# Fbl rRNA 2'-O-methyltransferase fibrillarin, Rattus norvegicus

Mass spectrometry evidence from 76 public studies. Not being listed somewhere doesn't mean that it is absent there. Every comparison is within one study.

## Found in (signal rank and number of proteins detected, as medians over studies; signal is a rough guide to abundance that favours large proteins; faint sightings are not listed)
- heart primordium | no. 230 of 7200 (1 study)
- thymus | no. 240 of 3800 (1 study)
- primitive heart tube | no. 380 of 7100 (1 study)
- atrial cardiomyocytes | no. 330 of 4400 (1 study)
- INS-1 cells | no. 360 of 5000 (1 study)
- spleen | no. 270 of 2600 (1 study)
- ovary | no. 320 of 2400 (1 study)
- R28 cells | no. 460 of 4200 (1 study)
- NR8383 cells | no. 460 of 3700 (2 studies, 390 to 540)
- submandibular gland | no. 560 of 4700 (1 study)
- INS-1 832/13 cells | no. 460 of 3200 (1 study)
- bone marrow mesenchymal stromal cells | no. 710 of 7300 (1 study)
- astrocytes | no. 560 of 3700 (1 study)
- lung | no. 760 of 5100 (3 studies, 700 to 1900)
- RCS cells | no. 630 of 3400 (1 study)
- glomerulus | no. 930 of 6200 (1 study)
- cardiomyocyte-neuron co-culture | no. 610 of 2500 (1 study)
- kidney tubules | no. 1100 of 5900 (1 study)
- prostate | no. 950 of 3900 (1 study)
- testis | no. 880 of 3000 (4 studies, 800 to 960)
- NR8383 macrophages | no. 590 of 1300 (1 study)
- kidney | no. 1000 of 4000 (6 studies, 680 to 1500)
- oligodendrocyte precursor cells | no. 1000 of 3400 (1 study)
- INS-1E cells | no. 1800 of 10000 (1 study)
- PC12 cells | no. 1100 of 3700 (2 studies, 770 to 1400)
- cerebellum molecular layer | no. 1300 of 5100 (1 study)
- cardiomyocytes | no. 1300 of 4700 (2 studies, 1100 to 1500)
- liver | no. 1100 of 3300 (12 studies, middle half 940 to 1300)
- C6 cells | no. 720 of 1300 (1 study)
- cortical neurons | no. 1300 of 3300 (2 studies, 930 to 1600)
- skeletal muscle | no. 1100 of 2600 (2 studies, 1100 to 1200)
- cerebellar white matter | no. 1600 of 4900 (1 study)
- colon | no. 1100 of 1800 (1 study)
- neurointermediate lobe of pituitary | no. 2200 of 7400 (2 studies, 1900 to 2400)
- cochlea | no. 1200 of 2000 (1 study)
- trigeminal ganglion | no. 1900 of 4800 (1 study)
- heart ventricle | no. 1300 of 2100 (1 study)
- Sertoli cells | no. 2000 of 4400 (1 study)
- heart | no. 2000 of 4500 (6 studies, 1100 to 2400)
- cultured neuronal cells | no. 2500 of 6300 (1 study)
- lateral septum | no. 1900 of 3800 (1 study)
- brain | no. 1700 of 3000 (6 studies, 1200 to 2100)
- heart left ventricle | no. 1900 of 3600 (2 studies, 1500 to 2300)
- spermatocytes | no. 2400 of 4300 (1 study)
- right ventricle | no. 2700 of 5300 (1 study)
- hippocampus | no. 2600 of 4800 (7 studies, 1500 to 3000)
- nucleus accumbens | no. 2900 of 5900 (2 studies, 2100 to 3700)
- spermatids | no. 2500 of 4200 (1 study)
- left ventricle | no. 2900 of 5400 (1 study)
- medial amygdala | no. 2700 of 4500 (1 study)
- right atrium | no. 3100 of 5700 (1 study)
- left atrium | no. 3100 of 5600 (1 study)
- spinal cord | no. 3600 of 6200 (3 studies, 500 to 4000)

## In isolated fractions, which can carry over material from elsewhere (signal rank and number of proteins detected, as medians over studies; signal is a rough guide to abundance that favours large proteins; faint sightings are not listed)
- L6 myoblasts, membranes | no. 130 of 6200 (1 study)
- INS-1E cells, nucleus | no. 410 of 9300 (1 study)
- forebrain, nucleus | no. 140 of 850 (1 study)
- INS-1E cells, membranes | no. 720 of 9300 (1 study)
- spermatids, manchette | no. 310 of 1700 (1 study)
- liver, microsomes | no. 780 of 5400 (1 study)

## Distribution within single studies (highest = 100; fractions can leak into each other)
- spleen 100, liver 33, lung 32, testis 31, down to brain 10
- fractions of INS-1E cells: nucleus 100, membranes 32, whole 11, cytoplasm 2

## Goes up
- Torin1 vs untreated, Fam134a/b/c triple knockout — rat RCS chondrosarcoma cells — 1.5x (n=4)

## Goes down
- 3 days of differentiation vs undifferentiated myoblasts — membrane-enriched fraction of rat L6 myoblast cell line differentiated into myotubes — 1.6x (n=3)
- 7-day myotubes vs undifferentiated myoblasts — membrane-enriched fraction of rat L6 myoblast cell line differentiated into myotubes — 1.5x (n=3)

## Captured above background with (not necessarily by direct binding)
- Cypher-BioID2 pull-down vs BioID2 alone — streptavidin pull-downs of biotinylated proteins from neonatal rat ventricular cardiomyocytes expressing BioID2 — 2.4x (n=3)

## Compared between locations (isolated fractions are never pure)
- brain vs liver — Rattus norvegicus — 1.8x lower (n=3)
- cytoplasm vs total lysate — Rattus norvegicus INS-1E cells — 6.7x lower (n=3)
- membrane fraction vs total lysate — Rattus norvegicus INS-1E cells — 2.3x higher (n=3)
- nucleus vs total lysate — Rattus norvegicus INS-1E cells — 8.5x higher (n=3)
- liver vs brain — Rattus norvegicus — 3.1x higher (n=8, technical repeats)